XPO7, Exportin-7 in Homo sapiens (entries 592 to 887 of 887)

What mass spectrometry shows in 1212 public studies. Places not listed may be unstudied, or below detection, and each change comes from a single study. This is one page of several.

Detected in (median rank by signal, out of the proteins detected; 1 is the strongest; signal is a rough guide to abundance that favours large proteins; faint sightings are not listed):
head and neck squamous cell carcinoma tumor [#2900 of 9200 (1 study)]
OCI cells [#1600 of 2900 (1 study)]
cardiac microtissue [#1800 of 3300 (1 study)]
H1792 cells [#1600 of 2900 (1 study)]
valve interstitial cells [#2700 of 7600 (1 study)]
left ventricle [#2300 of 5600 (4 studies, 2100 to 3200)]
dermal fibroblasts [#2400 of 5700 (8 studies, middle half 1800 to 2900)]
breast [#2500 of 6600 (2 studies, 1400 to 3700)]
monocyte-derived macrophages [#2400 of 5700 (5 studies, 2000 to 2900)]
pancreatic tumor epithelium [#1800 of 3200 (1 study)]
triple-negative breast cancer cells [#1500 of 2300 (1 study)]
QH cells [#1900 of 3500 (1 study)]
colon mucosa [#1900 of 3700 (4 studies, 1500 to 2100)]
iPSC-derived endothelial cells [#2600 of 6700 (1 study)]
bone marrow mesenchymal stromal cells [#2200 of 4800 (2 studies, 1900 to 2500)]
EGI-1 cells [#2400 of 5800 (1 study)]
carotid atherosclerotic plaque [#2100 of 4400 (1 study)]
keratinocytes [#2000 of 4100 (6 studies, 1200 to 3000)]
ACHN cells [#1900 of 3400 (1 study)]
colorectal adenoma [#2300 of 5200 (2 studies, 1800 to 2800)]
stem cell-derived islets [#2200 of 4700 (1 study)]
cardiac endothelial cells [#2900 of 8400 (1 study)]
BJ fibroblasts [#1600 of 2500 (1 study)]
myospheres [#1600 of 2500 (1 study)]
thoracic aorta [#2600 of 6800 (1 study)]
THP-1 cells (Homo sapiens with Mycobacterium marinum) [#1800 of 3100 (1 study)]
placental villi (Homo sapiens with Zika virus) [#1800 of 3200 (1 study)]
skeletal muscle fibers [#1600 of 2400 (1 study)]
DAOY cells [#2500 of 5900 (2 studies, 2400 to 2500)]
myotubes [#2200 of 4800 (1 study)]
monocytes [#1700 of 3000 (3 studies, 1200 to 2000)]
HD-MB03 cells [#2100 of 4300 (2 studies, 1900 to 2300)]
parietal cortex [#2000 of 3700 (1 study)]
SNU-387 cells [#2600 of 6300 (2 studies, 1800 to 3300)]
astrocytes [#2000 of 4000 (3 studies, 1400 to 3600)]
fibroblasts [#2700 of 7000 (4 studies, 1900 to 3400)]
cultured adipocytes [#2500 of 6000 (1 study)]
A431/CCKBR cells [#2000 of 3500 (1 study)]
SEM cells [#3000 of 8100 (1 study)]
transplanted colon organoids [#2300 of 4700 (1 study)]
dorsolateral prefrontal cortex [#1800 of 2800 (1 study)]
thymus [#1800 of 3100 (1 study)]
LN-18 cells [#1600 of 2300 (1 study)]
gingival crevicular fluid (Homo sapiens with microbial community) [#1600 of 2500 (1 study)]
brain endothelial cells [#3100 of 8500 (1 study)]
colon submucosa/wall [#1800 of 3000 (1 study)]
OMM2.5 cells [#1900 of 3400 (1 study)]
kidney organoids [#2100 of 3800 (2 studies, 1800 to 2300)]
heart [#2000 of 3600 (2 studies, 1200 to 2800)]
bronchial epithelial cells (Homo sapiens with Severe acute respiratory syndrome-related coronavirus) [#2500 of 5400 (1 study)]
exocrine pancreas parenchyma [#1700 of 2500 (1 study)]
lung endothelial cells [#3100 of 8500 (1 study)]
sonicate fluid [#1800 of 2700 (1 study)]
soleus muscle [#2000 of 3600 (1 study)]
cholangiocytes [#2900 of 7500 (1 study)]
liver endothelial cells [#3100 of 8400 (1 study)]
A375R cells [#2600 of 5600 (1 study)]
SK-HEP-1 cells [#2100 of 3600 (1 study)]
ACH-3P cells [#1700 of 2600 (1 study)]
left ventricle myocardium [#1800 of 2800 (1 study)]
epithelial cells [#1800 of 2900 (1 study)]
brainstem organoids [#1900 of 3000 (1 study)]
A1847 cells [#2300 of 4400 (1 study)]
bronchial epithelial cells (Homo sapiens with Severe acute respiratory syndrome coronavirus 2) [#2500 of 5400 (1 study)]
occipital cortex [#2100 of 3800 (1 study)]
epidermis of skin equivalent [#2100 of 3700 (1 study)]
fibroblasts (Homo sapiens with Human betaherpesvirus 5) [#2900 of 6900 (1 study)]
kidney endothelial cells [#3200 of 8500 (1 study)]
blood outgrowth endothelial cells [#3200 of 8300 (1 study)]
middle temporal gyrus [#2000 of 3200 (1 study)]
intracellular in epithelial cells (Pseudomonas aeruginosa with Homo sapiens) [#2300 of 4200 (1 study)]
RERF-LC-KJ cells [#2000 of 3300 (1 study)]
iPSC-derived macrophages [#2400 of 4500 (4 studies, 2000 to 3400)]
cytotrophoblast progenitor cells [#1900 of 2900 (1 study)]
myocardium [#1900 of 2800 (1 study)]
KGN cells [#2300 of 4100 (3 studies, 1200 to 2600)]
hepatocytes [#2400 of 4500 (5 studies, 1600 to 3100)]
iPSC-derived astrocytes [#2900 of 6900 (3 studies, 2400 to 3700)]
aortic endothelial cells [#3300 of 8600 (1 study)]
SU-DIPGXIII cells [#1800 of 2600 (1 study)]
interventricular septum [#2600 of 5400 (1 study)]
podocytes [#1900 of 2900 (1 study)]
jejunal mucosa [#2900 of 6400 (1 study)]
patient-derived glioblastoma cells [#2300 of 4100 (1 study)]
HCC1937 cells [#2300 of 4100 (1 study)]
jejunal enterocytes [#2800 of 6200 (1 study)]
subcutaneous adipose tissue [#2500 of 4800 (2 studies, 1900 to 3200)]
sensorimotor cortex [#2100 of 3200 (1 study)]
adipocytes [#2200 of 3700 (2 studies, 1600 to 2800)]
cartilage chondrocytes [#2000 of 3100 (1 study)]
placental villi [#2100 of 3200 (1 study)]
KMS-34 cells [#2500 of 4700 (1 study)]
nasal mucosa [#2300 of 4000 (1 study)]
Huh1 cells [#2900 of 5900 (2 studies, 1100 to 4600)]
aortic smooth muscle cells [#2700 of 5300 (1 study)]
HMEC-1 cells [#2200 of 3300 (1 study)]
WPMY-1 cells [#2100 of 3100 (1 study)]
NCI-H292 cells [#3000 of 6000 (1 study)]
primary hepatocytes [#2900 of 5400 (2 studies, 2500 to 3300)]
ABC-1 cells [#2300 of 3300 (1 study)]
femoral artery [#2400 of 3600 (1 study)]
myoblasts [#2300 of 3400 (1 study)]
right atrium [#2900 of 5200 (2 studies, 2800 to 3000)]
bone marrow mesenchymal progenitor cells [#2400 of 3500 (1 study)]
Huh7 xenograft tumor (Homo sapiens with Mus musculus) [#2700 of 4400 (1 study)]
luminal progenitor cells [#3100 of 5800 (1 study)]
bronchoalveolar lavage fluid [#2800 of 4600 (1 study)]
HMC3 cells [#3700 of 8100 (2 studies, 2700 to 4600)]
choroid plexus organoids [#3300 of 6300 (1 study)]
liver spheroids [#3200 of 5900 (1 study)]
left atrium [#3000 of 5300 (1 study)]
right atrial appendage [#2600 of 3900 (1 study)]
SK-N-SH cells (Homo sapiens with Severe acute respiratory syndrome coronavirus 2) [#2900 of 4600 (1 study)]
coronary artery endothelial cells [#2900 of 4800 (1 study)]
N/TERT-1 keratinocytes [#3600 of 6900 (1 study)]
LGG275 astrocytoma cells [#3100 of 5300 (1 study)]
RCC4 cells [#3600 of 6300 (1 study)]
induced hepatocytes [#3400 of 5900 (1 study)]
colon cancer cells [#3500 of 6100 (1 study)]
low-grade serous ovarian carcinoma cell lines [#3300 of 5500 (1 study)]
ERα-CALUX cells [#3100 of 4700 (1 study)]
OV231 cells [#4000 of 7200 (1 study)]
MD55A3 cells [#4100 of 7700 (1 study)]
metastatic pancreatic ductal adenocarcinoma tumor [#4100 of 7000 (1 study)]
astrocytes (Homo sapiens with Severe acute respiratory syndrome coronavirus 2) [#3800 of 5600 (1 study)]
proximal tubular epithelial cells [#4200 of 6400 (1 study)]
VL-17A cells [#4300 of 6100 (1 study)]

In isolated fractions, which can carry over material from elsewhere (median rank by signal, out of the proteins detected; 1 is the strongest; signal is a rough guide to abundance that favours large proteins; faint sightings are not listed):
SHEP21N cells, membranes [#76 of 3200 (1 study)]
RT4 cells, amyloid fraction [#110 of 1300 (1 study)]
HEK293 cells, polysome fractions 9-10 [#290 of 2900 (1 study)]
K562 cells, NP-40-soluble fraction [#420 of 5400 (1 study)]
HEK293 cells, cytosol [#380 of 3500 (1 study)]
metastatic melanoma tissue, extracellular vesicles [#530 of 6000 (1 study)]
red blood cells, membranes [#240 of 1100 (1 study)]
HT-1197 cells, amyloid fraction [#280 of 1500 (1 study)]
fetal cortex cerebroids, insoluble extracellular matrix fraction [#380 of 2500 (1 study)]
Huh7 cells, cytoplasm [#590 of 5700 (1 study)]
primary NK cells, extracellular vesicles [#330 of 1700 (1 study)]
plasma cells, cell surface [#480 of 3500 (1 study)]
P493-6 cells, membranes [#420 of 2700 (1 study)]
MEG-01 cells, secretome [#400 of 2300 (1 study)]
breast adipose tissue, extracellular vesicles [#400 of 2300 (1 study)]
MDA-MB-231 cells, sheddome supernatant [#380 of 2100 (1 study)]
DiFi cells, extracellular nanoparticles [#320 of 1300 (1 study)]
angular gyrus, Sarkosyl-soluble fraction [#580 of 4000 (1 study)]
T128 cells, cell surface [#480 of 2800 (1 study)]
HEK293T cells, FUS droplets [#460 of 2400 (1 study)]
HEK293 cells, soluble fraction [#640 of 4300 (1 study)]
cerebral cortex, synaptoneurosomes [#730 of 5400 (1 study)]
ARH-77 cells, cell surface [#520 of 2500 (1 study)]
IMR-90 cells, insoluble fraction [#960 of 7300 (1 study)]
HEK293 cells, polysome fractions 11-20 [#550 of 2300 (1 study)]
MIA PaCa-2 cells, membranes [#560 of 2300 (1 study)]
Jurkat cells, extracellular vesicles [#470 of 1600 (1 study)]
MM.1S cells, cell surface [#650 of 2900 (1 study)]
BEL-1 cells, cell surface [#580 of 2300 (1 study)]
spinal cord, synaptoneurosomes [#900 of 5500 (1 study)]
AMO-1 cells, cell surface [#660 of 3000 (2 studies, 620 to 710)]
naive pluripotent stem cells, chromatin [#930 of 5600 (1 study)]
HBEC34-KT cells, culture medium [#880 of 5000 (1 study)]
SUIT-2 cells, culture medium [#550 of 1900 (1 study)]
LAPC-4 cells, extracellular vesicles [#960 of 5600 (1 study)]
NCI-H358 cells in decellularized lung scaffold, extracellular matrix extract (Homo sapiens with Rattus norvegicus) [#700 of 3000 (1 study)]
MDA-MB-231 cells, culture medium [#720 of 3000 (1 study)]
KOPN-8 cells, cell surface [#620 of 2100 (1 study)]
C-33 A cells, cytoplasm [#660 of 2300 (1 study)]
angular gyrus, sarkosyl-insoluble fraction [#1200 of 7500 (1 study)]
L363 cells, cell surface [#760 of 3000 (1 study)]
Expi293F cells, extracellular vesicles [#760 of 2900 (1 study)]
fibroblasts, cytosol (Homo sapiens with Murine respirovirus) [#1100 of 5900 (1 study)]
fibroblasts, cytosol [#1100 of 6100 (1 study)]
iPSC-derived cortical neurons, insoluble fraction [#840 of 3200 (1 study)]
RS4;11 cells, cell surface [#780 of 2600 (1 study)]
BLaER1 cells, chromatin [#1100 of 4800 (1 study)]
RPMI 8226 cells, cell surface [#900 of 3400 (1 study)]
HNSCC cell lines, culture medium [#850 of 3000 (1 study)]
cancer-associated fibroblasts, culture medium [#1000 of 4100 (1 study)]
pancreatic cancer cell lines, culture medium [#1000 of 4100 (1 study)]
LNCaP cells, extracellular vesicles [#1000 of 3800 (1 study)]
hippocampus, lysis buffer extract [#1100 of 4300 (1 study)]
lung cancer cell lines, culture medium [#1100 of 4100 (1 study)]
colorectal cancer cell lines, culture medium [#1100 of 4100 (1 study)]
HEK293F cells, cytoplasm [#1400 of 5700 (1 study)]
IMR-90 cells, soluble fraction [#1600 of 7100 (1 study)]
kidney organoids, cellular fraction [#1200 of 4100 (1 study)]
LS1034 cells, culture medium [#1500 of 5700 (1 study)]
HEK293F cells, nucleus [#1500 of 5100 (1 study)]
cerebral cortex, microvessels [#1700 of 6100 (1 study)]
A549 cells, late endosomes (Homo sapiens with Influenza A virus) [#2100 of 7200 (1 study)]

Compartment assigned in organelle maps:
cytosol [U2OS cells, NCI-H727 cells, Flp-In 293 cells, HEK293 cells, SGBS preadipocytes, iNeurons, HaCaT cells, iPSC-CMs, CFBE41o- cells, A549 cells]

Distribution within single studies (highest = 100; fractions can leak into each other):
BT-549 cells 100, HCC1187 cells 95, MCF7 cells 79, LCC2 cells 67, down to HCC70 cells 47
RKO cells 100, induced pluripotent stem cells 71, HT-29 cells 33
KOPN-8 cells cell surface 100, BEL-1 cells cell surface 99, RS4;11 cells cell surface 80, EBV B lymphoblastoid cells cell surface 53, down to SUP-B15 cells cell surface 13
ME-1 cells 100, SKM-1 cells 99, MOLM-13 cells 92, SIG-M5 cells 90, down to RS4;11 cells 26
COR-L24 cells 100, KYSE-270 cells 37, TT cells 31, SU.86.86 cells 14
MIA PaCa-2 cells 100, Hs 766T cells 79, PL45 cells 53, AsPC-1 cells 19
embryonic stem cells 100, 2102Ep cells 45, foreskin fibroblasts 39
SK-N-AS cells 100, Jurkat cells 99, CAL-33 cells 71, HEK293T cells 28
stromal vascular fraction 100, white adipose tissue 84, adipocytes 48
HepG2 cells 100, Hep3B cells 96, HLE cells 93, Huh7 cells 93, down to SNU-182 cells 29
MIA PaCa-2 cells 100, HPAC cells 82, Panc 10.05 cells 78, SW1990 cells 75, down to PANC-1 cells 38
HepG2 cells 100, Hep3B cells 96, Huh7 cells 93, HLE cells 93, down to SNU-182 cells 29
NIH:OVCAR-3 cells 100, CaOV3 cells 89, IGROV1 cells 79, JHOC-5 cells 77, down to KURAMOCHI cells 31
reticulocytes 100, bone marrow reticulocytes 67, red blood cells 28
fractions of neural stem cells: cytosol 100, whole 97, nucleus 22
BT-549 cells 100, MCF10A cells 50, MDA-MB-231 cells 35
fractions of MDA-MB-231 cells: small extracellular vesicles 100, blebbisomes 65, motile vesicles 56, large extracellular vesicles 42

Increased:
PeS-9 (4 µM, 48 h) vs DMSO vehicle, in human 22Rv1 prostate cancer cells: 2× (n=3)
22Rv1 prostate cancer cells vs benign RWPE-1 cells, both in MEM, in human 22Rv1 prostate cancer cells vs human RWPE-1 benign prostate epithelial cells: 3.9× (n=3)
BT-549 triple-negative breast cancer cells vs non-tumorigenic MCF-10A cells, in human BT-549 breast cancer cells vs human MCF-10A breast epithelial cells: 2× (n=9)
SARS-CoV-2 infection (24 h) vs mock, in human Calu-3 cells: 1.6× (n=3)
day 120 vs day 0 of differentiation, in human cerebral organoids derived from stem cells: 1.4× (n=4)
cortical organoids (IDMA medium) vs undifferentiated iPSCs, in 10-week cortical organoids differentiated from human induced pluripotent stem cells vs human induced pluripotent stem cells (UCLiOO017-A-1 line): 1.8× (n=3)
cortical organoids (BrainPhys medium) vs undifferentiated iPSCs, in 10-week cortical organoids differentiated from human induced pluripotent stem cells vs human induced pluripotent stem cells (UCLiOO017-A-1 line): 2.1× (n=3)
conversion into adipocyte-like cells vs non-converted fibroblasts, in normal human dermal fibroblasts cultured in vitro: 2.9× (n=6)
orthochromatic stage vs polychromatophilic stage, in FACS-sorted erythroid cells from in vitro differentiation of human CD34+ hematopoietic stem and progenitor cells: 6.5× (n=4)
HNF4A DNA-binding domain deletion vs wild type, at day 16, in immature hepatocytes (day 16 of differentiation) derived from human embryonic stem cells: 1.7× (n=4)
iPSC 201B7 vs parental dermal fibroblasts, in human induced pluripotent stem cells 201B7 vs human dermal fibroblasts HDF1388 in culture: 2.1× (n=3)
day 60 vs day 5 of maturation, cTnC D65A mutant, in human iPSC-derived cardiomyocytes: 2.1× (n=3)
ATP6V1E1 knockdown vs non-targeting control, in lysosomes isolated by Lyso-IP from human K562 CRISPRi cells (total lysosomal extract): 1.3× (n=3)
differentiation day 4 (96 h) vs proliferating myoblasts (day -1), in immortalized human KM155C25 skeletal muscle satellite cells: 1.3× (n=3)
LNCaP prostate cancer cells vs benign RWPE-1 cells, both in MEM, in human LNCaP prostate cancer cells vs human RWPE-1 benign prostate epithelial cells: 2.7× (n=3)
100 nM crenolanib vs DMSO control, in extracellular vesicles secreted by human MOLM-14 acute myeloid leukemia cells: 1.3× (n=3)
10 nM crenolanib plus 50 nM HPI-1 vs DMSO control, in extracellular vesicles secreted by human MOLM-14 acute myeloid leukemia cells: 1.3× (n=3)
radioresistant OE33R vs parental radiosensitive OE33P, in human OE33 oesophageal adenocarcinoma cells: 1.5× (n=4)
pancreatoblastoma vs normal, in formalin-fixed paraffin-embedded pancreas tissue from people: 1.5× (n=9)
PC3 prostate cancer cells vs benign RWPE-1 cells, both in MEM, in human PC3 prostate cancer cells vs human RWPE-1 benign prostate epithelial cells: 2.9× (n=3)
2 days after wounding vs 1 day after wounding, in full-thickness skin biopsies from leg wounds of healthy older adults: 1.6× (n=14)
7 days after wounding vs 1 day after wounding, in full-thickness skin biopsies from leg wounds of healthy older adults: 1.4× (n=14)
periprosthetic joint infection vs non-infectious arthroplasty failure, in sonicate fluid from arthroplasty components removed at revision surgery from people: 2.6× (n=24)
TNF plus Smac mimetic plus IDN-6556 (3 h) vs untreated, in culture supernatant of human U937 cells: 1.6× (n=4)

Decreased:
gemcitabine (20 nM, 24 h) vs untreated, in human A375 melanoma cells: 1.5× (n=3)
EBV infection (2 days) vs uninfected, in primary B cells isolated from human peripheral blood and cultured: 1.4× (n=3)
EBV infection (4 days) vs uninfected, in primary B cells isolated from human peripheral blood and cultured: 1.7× (n=3)
EBV infection (7 days) vs uninfected, in primary B cells isolated from human peripheral blood and cultured: 1.7× (n=3)
EBV infection (14 days) vs uninfected, in primary B cells isolated from human peripheral blood and cultured: 1.6× (n=3)
EBV infection (28 days) vs uninfected, in primary B cells isolated from human peripheral blood and cultured: 1.5× (n=3)
bone marrow (immature) reticulocytes vs circulating reticulocytes, in human bone marrow reticulocytes vs human circulating reticulocytes isolated from peripheral blood: 1.5× (n=4)
12 h after BCR stimulation vs before stimulation, in primary chronic lymphocytic leukemia B cells from peripheral blood of patients, cultured ex vivo: 1.5× (n=6)
48 h after BCR stimulation vs before stimulation, in primary chronic lymphocytic leukemia B cells from peripheral blood of patients, cultured ex vivo: 1.6× (n=6)
96 h after BCR stimulation vs before stimulation, in primary chronic lymphocytic leukemia B cells from peripheral blood of patients, cultured ex vivo: 1.6× (n=6)
neoplastic parenchyma vs histologically healthy acinar parenchyma, in microdissected parenchymal regions of pancreas from pancreatic ductal adenocarcinoma patients: 6.5× (n=9)
Httex1 72Q-GFP vs GFP alone, in urea-soluble insoluble fraction of human HEK293 cells transfected with huntingtin exon 1 constructs: 2× (n=3)
serum-free substitute vs fetal bovine serum at seeding, 3 weeks culture, in 3D spheroids of primary human hepatocytes: 1.8× (n=4)
miR-940 overexpression vs control pre-miR transfection, in human HT-1080 fibrosarcoma cells: 1.8× (n=4)
50 µM mitragynine (24 h) vs DMSO vehicle, in human HT-29 colorectal adenocarcinoma cells: quantified only in vehicle control (n=5)
day 10 vs day 0 of neuronal differentiation, in H9 human embryonic stem cells differentiating into induced neurons by NGN2 induction: 1.3× (n=2)
day 40 neurons vs undifferentiated iPSCs, in human iPSC-derived NGN2-induced glial-free excitatory neurons (igNeurons) differentiated from iPSCs: 1.6× (n=3)
day 5 vs day 3 of doxycycline-induced NGN3 differentiation, in human NGN3-inducible iPSC-derived neurons (NGN3m line) differentiated in culture: 1.6× (n=3)
day 4 of differentiation vs day 0 iPSCs, in human Ff-I01 iPSCs differentiated into hepatocyte-like cells in 2D culture: 1.7× (n=2)
day 7 of differentiation vs day 0 iPSCs, in human Ff-I01 iPSCs differentiated into hepatocyte-like cells in 2D culture: 2.9× (n=3)
day 9 of differentiation vs day 0 iPSCs, in human Ff-I01 iPSCs differentiated into hepatocyte-like cells in 2D culture: 2.2× (n=3)
day 11 of differentiation vs day 0 iPSCs, in human Ff-I01 iPSCs differentiated into hepatocyte-like cells in 2D culture: 2.3× (n=3); this study has 3 more such comparisons
erythrocytes vs circulating reticulocytes, in human erythrocytes isolated from peripheral blood vs human circulating reticulocytes isolated from peripheral blood: 3.5× (n=4)
fixed for 20 min (0.3) vs fresh, in single human RKO cells: 1.5× (n=17)
retinoic acid (7 days) vs vehicle, in human SH-SY5Y neuroblastoma cells: 4.1× (n=3)

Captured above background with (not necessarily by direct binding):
45S rRNA FISH+ labeling vs control, in streptavidin pull-downs of biotinylated proteins from fixed human cultured cells: 2.6× (n=3)
wild-type Sec61b pull-down vs control pull-down, in Sec61b pull-downs from human HEK293 cells: quantified only in Sec61b WT (n=2)
wild-type Sec61b pull-down with ER stress-inducing drug vs control pull-down, in Sec61b pull-downs from human HEK293 cells: quantified only in Sec61b WT + drug (n=2)
FLAG-RhoA induced with doxycycline vs no doxycycline, in anti-FLAG pull-downs from human HEK293 cells stably expressing Gαq with doxycycline-inducible FLAG-RhoA: 6.4× (n=3)
APEX-ABCC4 vs knockout cells without APEX construct, DMSO-treated, in streptavidin pull-downs of APEX-ABCC4 proximity labeling in ABCC4-knockout HEK293 cells: quantified only in ABCC4 DMSO (n=2)
Drp1 nanotrap D63 pull-down vs GFP-Trap control, in anti-Drp1 nanotrap and GFP-Trap pull-downs from soluble lysates of human HEK293 cells: quantified only in D63 nanotrap (n=3)
ARL6IP1-FAM134B heterodimer (V1-ARL6IP1/V2-FAM134B) pull-down vs Venus control, in GFP-Trap pull-downs from human HEK293T cells transiently expressing split-Venus constructs: 3.4× (n=3)
with hydroxylamine vs without hydroxylamine, in acyl-biotin exchange pull-downs from human HEK293T cells: 8.3× (n=2)
STAT1-TurboID vs TurboID-GFP, both with IFN-α2 for 20 min, in streptavidin pull-downs of biotinylated proteins from human MRC-5/hTERT lung fibroblasts expressing TurboID fusions: quantified only in STAT1 20 min (n=3)
SLAP-Flag pull-down vs control pull-down, in anti-Flag pull-downs from human SW620 colorectal cancer cells: 4.3× (n=3)

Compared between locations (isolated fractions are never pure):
primary adipocytes vs stromal vascular fraction, in Homo sapiens: 2.1× lower (n=7)
nucleus vs cytosol, resting cells, in Homo sapiens CD4+ T cells: 3.8× lower (n=3)
membrane/organelle fraction vs cytosol, resting cells, in Homo sapiens CD4+ T cells: 3.6× lower (n=3)
nucleus vs cytoplasm in mock-infected cells, in Homo sapiens cultured cells: 12× lower (n=4)
exomeres vs extracellular vesicle pellet, 2D culture, in conditioned medium of human DiFi colorectal cancer cells: 2.7× lower (n=3)
supermeres vs extracellular vesicle pellet, 2D culture, in conditioned medium of human DiFi colorectal cancer cells: quantified only in EV pellet 2D (n=3)
supermeres vs extracellular vesicle pellet, 3D culture, in conditioned medium of human DiFi colorectal cancer cells: quantified only in EV pellet 3D (n=3)
embryonic stem cells vs foreskin fibroblasts, in Homo sapiens: 2.4× higher (n=3)
fibroblasts vs iPSCs, in Homo sapiens: 1.4× lower (n=3)
nuclear vs cytoplasmic fraction, mock-infected, in Homo sapiens foreskin fibroblasts: 2.5× lower (n=3)
immortalized HCMEC/D3 cells vs primary HBMVEC, in Homo sapiens: 1.5× lower (n=3)
HCT116 vs HCT15 cells, both with BSA vehicle, in Homo sapiens: 1.7× lower (n=6)
microsomes vs cell lysate, in human HEK293T cells expressing cleavable epitope-tagged REEP5: 1.4× lower (n=3)
microsomes vs cell lysate, in human HEK293T cells expressing cleavable epitope-tagged SEC61b: 1.7× lower (n=3)
HepG2 cells vs PH5CH hepatocytes, in Homo sapiens: 1.6× higher (n=3)
HLE cells vs PH5CH hepatocytes, in Homo sapiens: 1.5× higher (n=3)
HT-29 cells vs iPSCs, in Homo sapiens: 2× lower (n=3)
HUVECs vs iPSCs, in Homo sapiens: 1.9× lower (n=3)
KURAMOCHI vs OVSAHO cells, in Homo sapiens: 2.2× lower (n=6)
KURAMOCHI vs NIHOVCAR3 cells, in Homo sapiens: 3.3× lower (n=6)
KURAMOCHI vs CAOV3 cells, in Homo sapiens: 2.9× lower (n=6)
liver sinusoidal endothelial cells vs hepatocytes, in Homo sapiens: 3.3× higher (n=3)
MoVes vs small EVs, in extracellular vesicles from human MDA-MB-231 breast cancer cells: 1.7× lower (n=3)
nucleus vs whole cell input, in human neural stem cells: 3.6× lower (n=4)
nucleus vs cytosol, in human neural stem cells: 4× lower (n=4)
RKO cells vs iPSCs, in Homo sapiens: 1.4× higher (n=3)
small membrane-bound remnants vs cell lysate, in human SW480 colorectal cancer cells: quantified only in SW480 sMB-R (n=3)

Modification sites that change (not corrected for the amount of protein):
K302 acetylation (Q9UIA9): HDAC3 knockout with catalytically inactive HDAC3 vs wild type, in human HAP1 cells: 1.3× lower (n=3)
T1059 and/or S1063 phosphorylation (Q9UIA9): DYRK1A(WT)-SFB overexpression vs parental, in human RPE-1 retinal pigment epithelial cells: 1.4× higher (n=4)
T1059 and/or S1063 phosphorylation (Q9UIA9): kinase-dead DYRK1A(K188R)-SFB vs wild-type DYRK1A-SFB overexpression, in human RPE-1 retinal pigment epithelial cells: 1.4× lower (n=4)